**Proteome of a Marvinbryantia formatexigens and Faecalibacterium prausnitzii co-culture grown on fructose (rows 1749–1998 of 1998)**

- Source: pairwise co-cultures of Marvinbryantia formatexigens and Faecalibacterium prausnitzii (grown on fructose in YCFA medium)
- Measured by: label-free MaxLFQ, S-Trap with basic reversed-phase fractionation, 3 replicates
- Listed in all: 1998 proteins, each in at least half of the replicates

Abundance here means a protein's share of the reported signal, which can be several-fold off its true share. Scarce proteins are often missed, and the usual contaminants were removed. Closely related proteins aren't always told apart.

EET61701.1 (signal recognition particle protein) from Marvinbryantia formatexigens: 25 ppm; WP_005931493.1 (hypothetical protein) from Faecalibacterium prausnitzii: 25 ppm; EET62240.1 (ATPase family associated with various cellular activities (AAA)) from Marvinbryantia formatexigens: 25 ppm; EET59691.1 (undecaprenyldiphospho-muramoylpentapeptide beta-N-acetylglucosaminyltransferase) from Marvinbryantia formatexigens: 25 ppm; WP_035393769.1 (MoxR family ATPase) from Faecalibacterium prausnitzii: 25 ppm; EET61570.1 (pyridoxal phosphate enzyme, YggS family) from Marvinbryantia formatexigens: 25 ppm; WP_035393721.1 (DNA cytosine methyltransferase) from Faecalibacterium prausnitzii: 25 ppm; EET59185.1 (FCD domain protein) from Marvinbryantia formatexigens: 25 ppm; WP_099357172.1 (hypothetical protein) from Faecalibacterium prausnitzii: 25 ppm; EET61544.1 (repressor LexA) from Marvinbryantia formatexigens: 25 ppm; WP_005929370.1 (type II toxin-antitoxin system RelE/ParE family toxin) from Faecalibacterium prausnitzii: 25 ppm; WP_005930573.1 (deoxyguanosinetriphosphate triphosphohydrolase) from Faecalibacterium prausnitzii: 25 ppm; WP_082210778.1 (GGDEF domain-containing protein) from Faecalibacterium prausnitzii: 25 ppm; WP_099357315.1 (signaling protein consisting of a modified GGDEF domain and a DHH domain protein) from Faecalibacterium prausnitzii: 24 ppm; WP_099357222.1 (MazG family protein) from Faecalibacterium prausnitzii: 24 ppm; EET62474.1 (hypothetical protein BRYFOR_05509) from Marvinbryantia formatexigens: 24 ppm; EET61616.1 (CBS domain protein) from Marvinbryantia formatexigens: 24 ppm; EET61190.1 (hypothetical protein BRYFOR_06835) from Marvinbryantia formatexigens: 24 ppm; EET60100.1 (hypothetical protein BRYFOR_07951) from Marvinbryantia formatexigens: 24 ppm; WP_005935702.1 (alpha-galactosidase) from Faecalibacterium prausnitzii: 24 ppm; EET61113.1 (Acyl-ACP thioesterase) from Marvinbryantia formatexigens: 24 ppm; EET60958.1 (hypothetical protein BRYFOR_07024) from Marvinbryantia formatexigens: 24 ppm; EET58893.1 (tRNA uridine 5-carboxymethylaminomethyl modification enzyme GidA) from Marvinbryantia formatexigens: 24 ppm; WP_005936070.1 (SAM-dependent DNA methyltransferase) from Faecalibacterium prausnitzii: 24 ppm; EET60631.1 (non-canonical purine NTP pyrophosphatase, RdgB/HAM1 family) from Marvinbryantia formatexigens: 24 ppm.
WP_005932843.1 (HAD family phosphatase) from Faecalibacterium prausnitzii: 24 ppm; EET61120.1 (putative RNA methyltransferase, TrmH family, group 3) from Marvinbryantia formatexigens: 24 ppm; WP_005933136.1 (riboflavin biosynthesis protein RibF) from Faecalibacterium prausnitzii: 24 ppm; WP_005935026.1 (FtsX-like permease family protein) from Faecalibacterium prausnitzii: 24 ppm; WP_005930949.1 (PAS domain-containing protein) from Faecalibacterium prausnitzii: 24 ppm; EET58455.1 (imidazoleglycerol-phosphate dehydratase) from Marvinbryantia formatexigens: 23 ppm; EET58196.1 (sodium pump decarboxylase, gamma subunit) from Marvinbryantia formatexigens: 23 ppm; EET61864.1 (hypothetical protein BRYFOR_06056) from Marvinbryantia formatexigens: 23 ppm; WP_005932119.1 (hypothetical protein) from Faecalibacterium prausnitzii: 23 ppm; WP_005934515.1 (hypothetical protein) from Faecalibacterium prausnitzii: 23 ppm; EET62574.1 (hypothetical protein BRYFOR_05609) from Marvinbryantia formatexigens: 23 ppm; WP_005934430.1 (YhcH/YjgK/YiaL family protein) from Faecalibacterium prausnitzii: 23 ppm; EET60908.1 (ATP-dependent metallopeptidase HflB) from Marvinbryantia formatexigens: 23 ppm; WP_005930520.1 (TIGR00730 family Rossman fold protein) from Faecalibacterium prausnitzii: 23 ppm; EET58622.1 (putative DNA gyrase, A subunit) from Marvinbryantia formatexigens: 23 ppm; WP_005928711.1 (phosphoenolpyruvate--protein phosphotransferase) from Faecalibacterium prausnitzii: 23 ppm; EET62842.1 (putative N-acetylneuraminate lyase) from Marvinbryantia formatexigens: 23 ppm; WP_005934691.1 (methyltransferase domain-containing protein) from Faecalibacterium prausnitzii: 22 ppm; EET61043.1 (penicillin-binding protein, transpeptidase domain protein) from Marvinbryantia formatexigens: 22 ppm; EET62631.1 (transcriptional regulator, LacI family) from Marvinbryantia formatexigens: 22 ppm; WP_005934877.1 (LysR family transcriptional regulator) from Faecalibacterium prausnitzii: 22 ppm; EET58297.1 (aspartyl/glutamyl-tRNA(Asn/Gln) amidotransferase, A subunit) from Marvinbryantia formatexigens: 22 ppm; EET61757.1 (chorismate synthase) from Marvinbryantia formatexigens: 22 ppm; EET61825.1 (amidophosphoribosyltransferase) from Marvinbryantia formatexigens: 22 ppm; WP_005932887.1 (HD domain-containing protein) from Faecalibacterium prausnitzii: 22 ppm.
WP_035393220.1 (LysR family transcriptional regulator) from Faecalibacterium prausnitzii: 22 ppm; EET58946.1 (hypothetical protein BRYFOR_09052) from Marvinbryantia formatexigens: 22 ppm; WP_005936434.1 (hypothetical protein) from Faecalibacterium prausnitzii: 22 ppm; EET61866.1 (renal dipeptidase family protein) from Marvinbryantia formatexigens: 22 ppm; EET60139.1 (UDP-N-acetylmuramate dehydrogenase) from Marvinbryantia formatexigens: 22 ppm; EET59955.1 (methyltransferase domain protein) from Marvinbryantia formatexigens: 22 ppm; EET61820.1 (hypothetical protein BRYFOR_06012) from Marvinbryantia formatexigens: 22 ppm; WP_005936402.1 (ABC transporter substrate-binding protein) from Faecalibacterium prausnitzii: 22 ppm; EET59499.1 (hydrolase, P-loop family) from Marvinbryantia formatexigens: 22 ppm; WP_005922661.1 (hypothetical protein) from Faecalibacterium prausnitzii: 22 ppm; WP_005930169.1 (transcription-repair coupling factor) from Faecalibacterium prausnitzii: 21 ppm; EET61618.1 (alanine racemase) from Marvinbryantia formatexigens: 21 ppm; WP_005931791.1 (amino acid ABC transporter ATP-binding protein) from Faecalibacterium prausnitzii: 21 ppm; EET59194.1 (apurinic endonuclease (APN1)) from Marvinbryantia formatexigens: 21 ppm; WP_035394404.1 (PASTA domain-containing protein) from Faecalibacterium prausnitzii: 21 ppm; EET62556.1 (flavodoxin) from Marvinbryantia formatexigens: 21 ppm; EET60277.1 (ABC transporter, solute-binding protein) from Marvinbryantia formatexigens: 21 ppm; WP_005935624.1 (SMC family ATPase) from Faecalibacterium prausnitzii: 21 ppm; WP_082210792.1 (DNA repair protein RadA) from Faecalibacterium prausnitzii: 21 ppm; EET62961.1 (hypothetical protein BRYFOR_05312) from Marvinbryantia formatexigens: 21 ppm; WP_005930251.1 (type I 3-dehydroquinate dehydratase) from Faecalibacterium prausnitzii: 21 ppm; EET62456.1 (hypothetical protein BRYFOR_05491) from Marvinbryantia formatexigens: 21 ppm; EET61773.1 (hypothetical protein BRYFOR_06457) from Marvinbryantia formatexigens: 21 ppm; EET61588.1 (DNA mismatch repair domain protein) from Marvinbryantia formatexigens: 20 ppm; WP_005929057.1 (biotin--[acetyl-CoA-carboxylase] ligase) from Faecalibacterium prausnitzii: 20 ppm.
WP_050762769.1 (MATE family efflux transporter) from Faecalibacterium prausnitzii: 20 ppm; WP_005932698.1 (16S rRNA (cytosine(967)-C(5))-methyltransferase RsmB) from Faecalibacterium prausnitzii: 20 ppm; EET59817.1 (tryptophan synthase, beta subunit) from Marvinbryantia formatexigens: 20 ppm; EET61166.1 (hypothetical protein BRYFOR_06811) from Marvinbryantia formatexigens: 20 ppm; EET62029.1 (S-adenosylmethionine-dependent methyltransferase, YraL family) from Marvinbryantia formatexigens: 20 ppm; EET60078.1 (YigZ family protein) from Marvinbryantia formatexigens: 20 ppm; WP_099357288.1 (CocE/NonD family hydrolase) from Faecalibacterium prausnitzii: 20 ppm; WP_005935595.1 (hypothetical protein) from Faecalibacterium prausnitzii: 20 ppm; WP_005932777.1 (DUF4364 family protein) from Faecalibacterium prausnitzii: 20 ppm; EET59940.1 (phosphorylase family) from Marvinbryantia formatexigens: 20 ppm; WP_099357213.1 (rod shape-determining protein MreC) from Faecalibacterium prausnitzii: 20 ppm; EET61688.1 (ribose-phosphate diphosphokinase) from Marvinbryantia formatexigens: 19 ppm; EET59145.1 (hypothetical protein BRYFOR_08859) from Marvinbryantia formatexigens: 19 ppm; WP_005928416.1 (AAA family ATPase) from Faecalibacterium prausnitzii: 19 ppm; EET60579.1 (hypothetical protein BRYFOR_07397) from Marvinbryantia formatexigens: 19 ppm; EET59760.1 (putative saccharopine dehydrogenase) from Marvinbryantia formatexigens: 19 ppm; EET62011.1 (hypothetical protein BRYFOR_06205) from Marvinbryantia formatexigens: 19 ppm; WP_005929740.1 (M23 family metallopeptidase) from Faecalibacterium prausnitzii: 19 ppm; EET58621.1 (putative DNA gyrase, B subunit) from Marvinbryantia formatexigens: 19 ppm; EET61598.1 (KH domain protein) from Marvinbryantia formatexigens: 19 ppm; EET61089.1 (glycosyl hydrolase family 3 N-terminal domain protein) from Marvinbryantia formatexigens: 19 ppm; EET61541.1 (cadmium-exporting ATPase) from Marvinbryantia formatexigens: 19 ppm; EET62164.1 (UDP-N-acetylglucosamine 1-carboxyvinyltransferase) from Marvinbryantia formatexigens: 19 ppm; EET60809.1 (hypothetical protein BRYFOR_07272) from Marvinbryantia formatexigens: 19 ppm; EET60574.1 (hypothetical protein BRYFOR_07392) from Marvinbryantia formatexigens: 19 ppm.
WP_097773713.1 (methylase) from Faecalibacterium prausnitzii: 19 ppm; EET61715.1 (aldehyde dehydrogenase (NAD) family protein) from Marvinbryantia formatexigens: 19 ppm; WP_005935873.1 (hypothetical protein) from Faecalibacterium prausnitzii: 18 ppm; WP_005936290.1 (head protein) from Faecalibacterium prausnitzii: 18 ppm; EET59410.1 (peptidase C26) from Marvinbryantia formatexigens: 18 ppm; EET62661.1 (Alpha-L-arabinofuranosidase domain protein) from Marvinbryantia formatexigens: 18 ppm; WP_005932263.1 (NAD(P)H-hydrate dehydratase) from Faecalibacterium prausnitzii: 18 ppm; EET58650.1 (branched-chain amino acid ABC transporter, permease protein) from Marvinbryantia formatexigens: 18 ppm; WP_005929314.1 (Bax inhibitor-1/YccA family protein) from Faecalibacterium prausnitzii: 18 ppm; WP_035393274.1 (aldo/keto reductase) from Faecalibacterium prausnitzii: 18 ppm; EET62927.1 (stage V sporulation protein G) from Marvinbryantia formatexigens: 18 ppm; WP_005934887.1 (DUF1385 domain-containing protein) from Faecalibacterium prausnitzii: 18 ppm; WP_005934460.1 (sodium-dependent transporter) from Faecalibacterium prausnitzii: 18 ppm; WP_005928691.1 (GNAT family N-acetyltransferase) from Faecalibacterium prausnitzii: 18 ppm; WP_035393239.1 (ribonuclease P protein component) from Faecalibacterium prausnitzii: 18 ppm; EET60981.1 (homoserine O-succinyltransferase) from Marvinbryantia formatexigens: 18 ppm; EET61675.1 (CobQ/CobB/MinD/ParA nucleotide binding domain protein) from Marvinbryantia formatexigens: 18 ppm; EET58661.1 (cobalt ABC transporter, ATP-binding protein) from Marvinbryantia formatexigens: 18 ppm; WP_005933115.1 (23S rRNA (pseudouridine(1915)-N(3))-methyltransferase RlmH) from Faecalibacterium prausnitzii: 18 ppm; WP_005929794.1 (helix-turn-helix transcriptional regulator) from Faecalibacterium prausnitzii: 18 ppm; EET61883.1 (Tat pathway signal sequence domain protein) from Marvinbryantia formatexigens: 18 ppm; EET62655.1 (ABC transporter, solute-binding protein) from Marvinbryantia formatexigens: 18 ppm; WP_005934378.1 (hypothetical protein) from Faecalibacterium prausnitzii: 18 ppm; EET59580.1 (adapter protein MecA 2 family protein) from Marvinbryantia formatexigens: 17 ppm; EET59616.1 (purine nucleoside phosphorylase I, inosine and guanosine-specific) from Marvinbryantia formatexigens: 17 ppm.
WP_097770875.1 (tRNA dihydrouridine synthase DusB) from Faecalibacterium prausnitzii: 17 ppm; WP_005934068.1 (glycoside hydrolase family 2) from Faecalibacterium prausnitzii: 17 ppm; EET60575.1 (hypothetical protein BRYFOR_07393) from Marvinbryantia formatexigens: 17 ppm; EET61772.1 (guanylate kinase) from Marvinbryantia formatexigens: 17 ppm; EET58560.1 (Ppx/GppA phosphatase family protein) from Marvinbryantia formatexigens: 17 ppm; EET61706.1 (RecF/RecN/SMC N-terminal domain protein) from Marvinbryantia formatexigens: 17 ppm; WP_005934930.1 (signal recognition particle protein) from Faecalibacterium prausnitzii: 17 ppm; EET61035.1 (hypothetical protein BRYFOR_07103) from Marvinbryantia formatexigens: 17 ppm; EET58241.1 (4Fe-4S binding domain protein) from Marvinbryantia formatexigens: 17 ppm; WP_005934862.1 (energy-coupling factor transporter transmembrane protein EcfT) from Faecalibacterium prausnitzii: 17 ppm; WP_005935684.1 (hypothetical protein) from Faecalibacterium prausnitzii: 17 ppm; WP_005934363.1 (HAD hydrolase family protein) from Faecalibacterium prausnitzii: 17 ppm; EET59990.1 (condensation domain protein) from Marvinbryantia formatexigens: 16 ppm; EET60011.1 (ribosome biogenesis GTPase Era) from Marvinbryantia formatexigens: 16 ppm; WP_035394168.1 (tRNA pseudouridine(55) synthase TruB) from Faecalibacterium prausnitzii: 16 ppm; EET62610.1 (Cof-like hydrolase) from Marvinbryantia formatexigens: 16 ppm; EET61853.1 (DNA-binding helix-turn-helix protein) from Marvinbryantia formatexigens: 16 ppm; EET60590.1 (phosphocarrier protein HPr family protein) from Marvinbryantia formatexigens: 16 ppm; EET60732.1 (alpha-galactosidase) from Marvinbryantia formatexigens: 16 ppm; WP_005929355.1 (threonine ammonia-lyase) from Faecalibacterium prausnitzii: 16 ppm; WP_099357191.1 (xanthine dehydrogenase) from Faecalibacterium prausnitzii: 16 ppm; EET62792.1 (4-alpha-glucanotransferase) from Marvinbryantia formatexigens: 16 ppm; EET62727.1 (ABC transporter, solute-binding protein) from Marvinbryantia formatexigens: 16 ppm; WP_005936626.1 (PTS sugar transporter subunit IIB) from Faecalibacterium prausnitzii: 16 ppm; WP_005928948.1 (site-specific DNA-methyltransferase) from Faecalibacterium prausnitzii: 16 ppm.
EET61646.1 (ketose-bisphosphate aldolase) from Marvinbryantia formatexigens: 16 ppm; EET62951.1 (HDIG domain protein) from Marvinbryantia formatexigens: 16 ppm; WP_005936167.1 (OadG family protein) from Faecalibacterium prausnitzii: 16 ppm; EET60243.1 (3-phosphoshikimate 1-carboxyvinyltransferase) from Marvinbryantia formatexigens: 15 ppm; WP_005929354.1 (ATP-binding protein) from Faecalibacterium prausnitzii: 15 ppm; EET59598.1 (low molecular weight phosphotyrosine protein phosphatase) from Marvinbryantia formatexigens: 15 ppm; EET62876.1 (hypothetical protein BRYFOR_05227) from Marvinbryantia formatexigens: 15 ppm; EET60580.1 (alcohol dehydrogenase, zinc-containing) from Marvinbryantia formatexigens: 15 ppm; WP_005933828.1 (phosphatase) from Faecalibacterium prausnitzii: 15 ppm; EET62320.1 (hypothetical protein BRYFOR_05353) from Marvinbryantia formatexigens: 15 ppm; WP_005928437.1 (chorismate synthase) from Faecalibacterium prausnitzii: 15 ppm; WP_005934643.1 (twin-arginine translocase TatA/TatE family subunit) from Faecalibacterium prausnitzii: 15 ppm; EET62652.1 (putative N-acetylneuraminate lyase) from Marvinbryantia formatexigens: 15 ppm; WP_005932619.1 (4Fe-4S binding protein) from Faecalibacterium prausnitzii: 15 ppm; EET60307.1 (DNA-binding helix-turn-helix protein) from Marvinbryantia formatexigens: 15 ppm; EET62085.1 (putative pyridoxal kinase) from Marvinbryantia formatexigens: 15 ppm; EET61208.1 (septum formation protein Maf) from Marvinbryantia formatexigens: 15 ppm; WP_005934839.1 (DUF624 domain-containing protein) from Faecalibacterium prausnitzii: 15 ppm; EET61267.1 (LytTr DNA-binding domain protein) from Marvinbryantia formatexigens: 15 ppm; WP_099357225.1 (hypothetical protein) from Faecalibacterium prausnitzii: 15 ppm; EET60559.1 (hypothetical protein BRYFOR_07377) from Marvinbryantia formatexigens: 15 ppm; EET62319.1 (50S ribosomal protein L31) from Marvinbryantia formatexigens: 14 ppm; EET59728.1 (5'-nucleotidase, C-terminal domain protein) from Marvinbryantia formatexigens: 14 ppm; WP_005929220.1 (hypothetical protein) from Faecalibacterium prausnitzii: 14 ppm; EET61685.1 (acyl-phosphate glycerol 3-phosphate acyltransferase) from Marvinbryantia formatexigens: 14 ppm.
EET58797.1 (mannitol dehydrogenase domain protein) from Marvinbryantia formatexigens: 14 ppm; EET62846.1 (ABC transporter, solute-binding protein) from Marvinbryantia formatexigens: 14 ppm; EET59235.1 (CobW/P47K family protein) from Marvinbryantia formatexigens: 14 ppm; WP_005929834.1 (GTP pyrophosphokinase family protein) from Faecalibacterium prausnitzii: 14 ppm; EET61584.1 (FAD dependent oxidoreductase) from Marvinbryantia formatexigens: 14 ppm; EET60542.1 (hypothetical protein BRYFOR_07359) from Marvinbryantia formatexigens: 14 ppm; WP_035393710.1 (tRNA (adenosine(37)-N6)-threonylcarbamoyltransferase complex ATPase subunit type 1 TsaE) from Faecalibacterium prausnitzii: 14 ppm; WP_005929221.1 (DUF4194 domain-containing protein) from Faecalibacterium prausnitzii: 14 ppm; WP_035394540.1 (MarR family transcriptional regulator) from Faecalibacterium prausnitzii: 14 ppm; WP_097771955.1 (2-dehydropantoate 2-reductase) from Faecalibacterium prausnitzii: 14 ppm; EET62013.1 (FCD domain protein) from Marvinbryantia formatexigens: 13 ppm; WP_005928419.1 (WYL domain-containing protein) from Faecalibacterium prausnitzii: 13 ppm; WP_005934933.1 (pyridoxal-phosphate dependent enzyme) from Faecalibacterium prausnitzii: 13 ppm; WP_035394986.1 (DEAD/DEAH box helicase) from Faecalibacterium prausnitzii: 13 ppm; WP_099357306.1 (excinuclease ABC subunit UvrA) from Faecalibacterium prausnitzii: 13 ppm; WP_005929521.1 (DEAD/DEAH box helicase family protein) from Faecalibacterium prausnitzii: 13 ppm; EET61016.1 (hypothetical protein BRYFOR_07083) from Marvinbryantia formatexigens: 13 ppm; WP_005929838.1 (protease Lon-related BREX system protein BrxL) from Faecalibacterium prausnitzii: 13 ppm; EET62346.1 (putative Glutamyl-tRNA reductase) from Marvinbryantia formatexigens: 13 ppm; EET61818.1 (transcriptional regulator NrdR) from Marvinbryantia formatexigens: 13 ppm; EET61519.1 (Beta-eliminating lyase) from Marvinbryantia formatexigens: 13 ppm; EET58611.1 (beta-lactamase) from Marvinbryantia formatexigens: 13 ppm; EET58298.1 (aspartyl/glutamyl-tRNA(Asn/Gln) amidotransferase, B subunit) from Marvinbryantia formatexigens: 13 ppm; EET58600.1 (hypothetical protein BRYFOR_09436) from Marvinbryantia formatexigens: 12 ppm; EET60032.1 (hypothetical protein BRYFOR_07883) from Marvinbryantia formatexigens: 12 ppm.
EET60225.1 (hypothetical protein BRYFOR_07785) from Marvinbryantia formatexigens: 12 ppm; WP_005930289.1 (hypothetical protein) from Faecalibacterium prausnitzii: 12 ppm; WP_005936437.1 (leucine-rich repeat protein) from Faecalibacterium prausnitzii: 12 ppm; WP_005935321.1 (MMPL family transporter) from Faecalibacterium prausnitzii: 12 ppm; EET60000.1 (DNA-binding helix-turn-helix protein) from Marvinbryantia formatexigens: 12 ppm; EET61224.1 (glycosyl hydrolase, family 31) from Marvinbryantia formatexigens: 12 ppm; WP_005929667.1 (type II toxin-antitoxin system RelE/ParE family toxin) from Faecalibacterium prausnitzii: 12 ppm; EET58901.1 (chromosomal replication initiator protein DnaA) from Marvinbryantia formatexigens: 12 ppm; EET62614.1 (tetratricopeptide repeat protein) from Marvinbryantia formatexigens: 12 ppm; WP_005930296.1 (glycogen synthase) from Faecalibacterium prausnitzii: 12 ppm; EET62958.1 (dihydroorotate dehydrogenase 1B) from Marvinbryantia formatexigens: 12 ppm; WP_005934504.1 (DUF1858 domain-containing protein) from Faecalibacterium prausnitzii: 11 ppm; EET60578.1 (hypothetical protein BRYFOR_07396) from Marvinbryantia formatexigens: 11 ppm; EET59629.1 (hypothetical protein BRYFOR_08487) from Marvinbryantia formatexigens: 11 ppm; EET59816.1 (tryptophan synthase, alpha subunit) from Marvinbryantia formatexigens: 11 ppm; EET62722.1 (ATPase family associated with various cellular activities (AAA)) from Marvinbryantia formatexigens: 11 ppm; WP_005933423.1 (hypothetical protein) from Faecalibacterium prausnitzii: 11 ppm; EET62726.1 (hypothetical protein BRYFOR_05076) from Marvinbryantia formatexigens: 11 ppm; WP_035394656.1 (ATP-dependent DNA helicase) from Faecalibacterium prausnitzii: 11 ppm; WP_005933024.1 (amidohydrolase family protein) from Faecalibacterium prausnitzii: 11 ppm; EET62061.1 (hypothetical protein BRYFOR_05724) from Marvinbryantia formatexigens: 11 ppm; EET61687.1 (putative FeS-containing Cyanobacterial-specific oxidoreductase) from Marvinbryantia formatexigens: 10 ppm; EET62332.1 (hypothetical protein BRYFOR_05365) from Marvinbryantia formatexigens: 10 ppm; WP_035393214.1 (esterase family protein) from Faecalibacterium prausnitzii: 10 ppm; EET60655.1 (ABC transporter, ATP-binding protein) from Marvinbryantia formatexigens: 10 ppm.
WP_099357278.1 (GNAT family N-acetyltransferase) from Faecalibacterium prausnitzii: 10 ppm; EET62132.1 (oligoendopeptidase F) from Marvinbryantia formatexigens: 10 ppm; EET61392.1 (thioredoxin-disulfide reductase) from Marvinbryantia formatexigens: 10 ppm; EET60636.1 (hypothetical protein BRYFOR_07461) from Marvinbryantia formatexigens: 9.7 ppm; EET60450.1 (N-acetylmuramoyl-L-alanine amidase) from Marvinbryantia formatexigens: 9.5 ppm; WP_005930401.1 (bifunctional diguanylate cyclase/phosphodiesterase) from Faecalibacterium prausnitzii: 9.4 ppm; WP_099357204.1 (RIP metalloprotease RseP) from Faecalibacterium prausnitzii: 9.3 ppm; EET62904.1 (response regulator receiver domain protein) from Marvinbryantia formatexigens: 9.2 ppm; EET58936.1 (hypothetical protein BRYFOR_09042) from Marvinbryantia formatexigens: 8.8 ppm; WP_005931481.1 (transglycosylase domain-containing protein) from Faecalibacterium prausnitzii: 8.7 ppm; WP_097773098.1 (ParB/RepB/Spo0J family partition protein) from Faecalibacterium prausnitzii: 8.7 ppm; EET62114.1 (family 4 glycosyl hydrolase) from Marvinbryantia formatexigens: 8.7 ppm; EET61037.1 (Holliday junction DNA helicase RuvA) from Marvinbryantia formatexigens: 8.6 ppm; EET58971.1 (hypothetical protein BRYFOR_09077) from Marvinbryantia formatexigens: 8.4 ppm; EET62180.1 (glycosyltransferase, group 2 family protein) from Marvinbryantia formatexigens: 8.3 ppm; EET60076.1 (transglycosylase) from Marvinbryantia formatexigens: 8.2 ppm; EET61063.1 (NOL1/NOP2/sun family protein) from Marvinbryantia formatexigens: 8 ppm; EET58473.1 (hypothetical protein BRYFOR_09557) from Marvinbryantia formatexigens: 7.9 ppm; EET59285.1 (transcriptional regulator, GntR family) from Marvinbryantia formatexigens: 7.9 ppm; WP_005934754.1 (O-acetyl-ADP-ribose deacetylase) from Faecalibacterium prausnitzii: 7.3 ppm; EET58557.1 (2-amino-4-hydroxy-6-hydroxymethyldihydropteridine diphosphokinase) from Marvinbryantia formatexigens: 6.8 ppm; WP_005934355.1 (signal peptidase I) from Faecalibacterium prausnitzii: 6.5 ppm; EET62803.1 (putative glycogen debranching enzyme GlgX) from Marvinbryantia formatexigens: 6.4 ppm; WP_005929767.1 (hypothetical protein) from Faecalibacterium prausnitzii: 6.1 ppm; EET60177.1 (AMP-binding enzyme) from Marvinbryantia formatexigens: 5.9 ppm.